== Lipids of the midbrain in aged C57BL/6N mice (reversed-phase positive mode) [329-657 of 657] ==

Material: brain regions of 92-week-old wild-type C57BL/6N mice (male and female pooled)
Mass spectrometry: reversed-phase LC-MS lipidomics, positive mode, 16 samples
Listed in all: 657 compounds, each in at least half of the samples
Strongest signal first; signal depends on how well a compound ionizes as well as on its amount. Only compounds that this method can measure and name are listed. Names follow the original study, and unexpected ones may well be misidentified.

329. SM 39:1;O2
330. PC 40:3
331. PE 16:1_22:6
332. HexCer 18:2;O2/18:0
333. DG 18:1_22:1
334. TG 18:0_18:1_18:1
335. DG 18:1_18:2
336. PE O-40:8
337. SM 44:2;O2
338. PE 42:9
339. PC 22:1_18:2
340. TG 16:0_18:0_20:1
341. Cer 34:1;O2
342. PI-Cer d38:4;O
343. PC 39:5
344. PE P-18:0_24:5 or PE O-18:1_24:5
345. Cer 18:2;O2/21:0
346. Cer 18:1;O2/21:0
347. HexCer 19:2;O2/24:0
348. PS 41:1
349. PC 44:7
350. PC 32:2
351. Cer 40:1;O2
352. PC 14:0_16:1
353. DG 16:0_20:3
354. PC 43:5
355. PE 40:3
356. PC 43:1
357. PC O-42:4 or PC P-42:3
358. PE P-39:1 or PE O-39:2
359. SHexCer 18:1;O2/20:0;O
360. TG O-56:13
361. PC 60:6
362. PE O-35:2 or PE P-35:1
363. PC O-38:5 or PC P-38:4
364. HexCer 18:0;O2/23:0
365. PC 34:3
366. PC 14:0_20:4
367. PE 18:0_24:4
368. LPE O-16:1 or LPE P-16:0
369. LPC 18:2
370. PS 42:10
371. PC 14:0_14:0
372. PC 36:0
373. PE 22:0_18:1
374. SHexCer 18:1;O2/18:0;O
375. SHexCer 18:1;O2/22:1;O
376. PI 40:4
377. TG 18:0_18:1_18:2
378. PC 24:1_18:2
379. TG 16:0_22:4_22:6
380. PE 42:5
381. PE 37:1
382. TG 16:0_18:1_20:4
383. TG 14:0_16:0_18:1
384. SM 41:2;O2
385. TG 16:0_16:1_18:1
386. PC O-39:2 or PC P-39:1
387. PC 14:0_22:6
388. TG 16:0_18:1_18:2
389. PC 41:7
390. Cer 18:1;O2/24:0
391. HexCer 18:1;O2/26:0
392. SM 36:3;O2
393. CAR 20:1
394. HexCer 18:1;O2/19:0
395. DG 32:1
396. PC 24:0_18:2
397. SM 18:2;O2/16:0
398. SHexCer 18:0;O2/24:1
399. SHexCer 18:1;O2/23:1
400. SM 32:1;O2
401. PE 36:5
402. PC 44:1
403. TG 18:0_18:1_22:6
404. SM 34:1;O3
405. Cer 37:1;O2
406. PC 42:0
407. PE 46:12
408. DG 17:0_20:4
409. PC 43:4
410. PC 37:5
411. PC P-34:2 or PC O-34:3
412. HexCer 18:0;O2/18:0
413. LPC 16:1
414. LPC 24:0
415. HexCer 18:0;O2/22:1
416. PC 39:4
417. DG 20:0_20:4
418. DG 18:1_22:4
419. HexCer 17:1;O3/24:0;O
420. PE O-34:0
421. LPC 20:0
422. TG 16:0_18:0_20:4
423. PG 38:6
424. PC 56:6
425. PI 36:2
426. PC 37:6
427. TG 18:0_22:6_22:6
428. PS 42:6
429. PC 32:0
430. PC O-55:6 or PC P-55:5
431. LPE 16:1
432. PC 32:3
433. TG 16:0_20:4_22:6
434. DG 17:0_18:1
435. CAR 16:1
436. PC 52:4
437. LPC 20:1
438. BMP 18:1_22:6
439. SHexCer 18:1;O2/26:1
440. PE 38:7
441. PI 37:4
442. LPE 20:0
443. SM 18:0;O2/23:0
444. PE O-39:1 or PE P-39:0
445. PC O-30:7 or PC P-30:6
446. PE 46:10
447. SM 42:4;O2
448. HexCer d46:4
449. TG 18:0_18:1_20:4
450. TG 56:5
451. PI-Cer d40:0;O
452. PC 15:0_18:2
453. DG 23:0_18:1
454. SHexCer d36:2
455. PC 54:5
456. Cer 18:1;O2/22:0
457. CAR 22:6
458. PG 38:5
459. PS 36:3
460. HexCer 18:0;O2/20:0
461. PE 36:0
462. PC 60:7
463. PC O-38:0
464. PC 42:4
465. TG 56:0
466. TG 16:0_18:1_22:0
467. PE O-36:4 or PE P-36:3
468. LPE 22:1
469. TG 18:0_18:0_22:6
470. PC 52:6
471. PI 38:1
472. PI 38:3
473. TG 16:0_16:0_20:4
474. CE 22:6
475. CAR 20:0
476. PC 39:7
477. PC 58:12
478. TG 18:0_20:4_20:4
479. PS 42:4
480. PC 15:0_20:4
481. LPC 24:1
482. PS 34:2
483. PI 40:7
484. Cer 18:0;O2/24:1
485. PC 35:4
486. TG 46:1
487. PC 26:1_20:4
488. SHexCer 18:0;O2/24:0
489. LPC 22:4
490. LPC 22:0
491. PC 46:10
492. LPE 20:3
493. CE 20:4
494. PC 41:3
495. PC 37:3
496. TG 18:1_18:1_18:2
497. LPC 22:1
498. TG 44:0
499. TG 14:0_16:0_18:2
500. SM 33:1;O2
501. HexCer 41:2;O2
502. PE 41:7
503. PC 37:4
504. PC 29:0
505. LPE 17:0
506. TG 18:1_18:1_22:6
507. DG 34:2
508. PC O-36:6 or PC P-36:5
509. PC 35:3
510. Cer 18:0;O2/22:0
511. DG 18:1_26:1
512. PC 54:7
513. TG 18:0_18:0_20:4
514. LPC 19:0
515. PC 17:1_18:2
516. TG 16:0_18:1_22:5
517. PC O-38:1
518. PC 45:5
519. PS 24:0_18:1
520. Sphinganine 20:0
521. PI 40:8
522. TG 16:0_17:0_18:0
523. LPE 18:2
524. TG 14:0_15:0_16:0
525. TG 58:1
526. BMP 20:4_20:4
527. Cer 20:1;O2/24:1
528. TG 49:1
529. PC O-40:5 or PC P-40:4
530. PC 58:10
531. CAR 18:2
532. PE O-32:0
533. TG 18:1_20:4_22:6
534. LPE 20:2
535. LPC 14:0
536. CAR 14:1
537. TG 18:1_18:1_22:0
538. PC 44:8
539. PC 41:0
540. PC 16:0_9:0;CHO
541. SM 40:4;O3
542. TG 18:1_18:2_22:6
543. TG 15:0_18:2_18:2
544. LPC 23:0
545. LPE 24:4
546. Cer 18:1;O2/24:3
547. TG 15:0_16:0_18:2
548. LPC O-16:1
549. PC 44:6
550. PC 56:7
551. CAR 17:0
552. PC 46:12
553. TG 16:0_18:2_22:6
554. CL 34:1_36:2
555. PC 52:5
556. PC O-42:2 or PC P-42:1
557. TG 16:0_18:2_20:5
558. LPC 20:3/0:0
559. TG 16:0_18:1_22:4
560. TG 53:1
561. PC O-29:6 or PC P-29:5
562. PC 45:7
563. LPC O-18:2
564. PI 36:5
565. HexCer d44:2
566. TG 46:2
567. LPC 26:0
568. PC 17:0
569. LPC 24:6
570. PE O-36:0
571. CAR 12:0
572. SHexCer 18:1;O2/16:0
573. PC 56:4
574. PC 46:7
575. PS 39:6
576. PC 60:12
577. Cer 18:2;O2/24:0
578. TG 16:0_18:2_18:2
579. PC 43:6
580. LPE 24:6
581. TG 18:1_22:6_22:6
582. PC 37:7
583. DG 16:0_22:6
584. TG 18:1_18:2_18:2
585. TG 16:0_17:0_18:1
586. PC 44:9
587. LPC O-18:1
588. TG 18:1_18:1_22:4
589. CAR 15:2
590. PC 43:0
591. CAR 22:4
592. PC 35:5
593. PC 28:4_28:4
594. TG 42:0
595. PC 56:10
596. TG 18:0_18:1_20:3
597. PE 23:1
598. TG 47:0
599. TG 44:1
600. LPC 26:1
601. TG 14:0_16:1_20:4
602. PC 22:0_20:3
603. PS 44:9
604. TG 18:1_18:1_24:0
605. PC 46:1
606. Cer 18:0;O2/23:0
607. PC O-31:6 or PC P-31:5
608. PC P-36:5 or PC O-36:6
609. PC 44:0
610. DG 18:2_18:2
611. PC O-40:4 or PC P-40:3
612. CL 32:0_36:2
613. LPE 22:3
614. PC 46:2
615. PC O-44:5 or PC P-44:4
616. LPC O-18:0
617. Sphinganine 24:0
618. LPE 24:5
619. TG 8:0_12:0_12:0
620. LPE 22:2
621. PE P-18:0_22:0 or PE O-18:1_22:0
622. LPE 26:6
623. TG 40:0
624. TG 18:0_18:1_20:1
625. LPC 20:2
626. TG 48:3
627. CE 18:4
628. TG 18:1_18:2_18:3
629. PE O-38:0
630. PC 58:11
631. PC 46:4
632. TG 16:0_18:2_20:4
633. TG 18:1_18:2_22:0
634. PC 40:8
635. TG 52:5
636. CAR 10:0
637. TG 16:0_18:2_18:3
638. PC O-35:7 or PC P-35:6
639. Cer 18:0;O2/24:0
640. TG 56:4
641. PC O-25:6 or PC P-25:5
642. TG 58:4
643. PC 48:1
644. TG 15:0_16:1_18:2
645. Cer 18:1;O2/26:0
646. TG 42:1
647. TG 51:3
648. Sphinganine 25:0
649. TG 17:0_18:1_18:1
650. HexCer 18:0;O2/26:1
651. TG 44:2
652. TG 50:3
653. PS 42:5
654. LPE 21:0
655. TG 40:1
656. CE 20:5
657. PC 40:4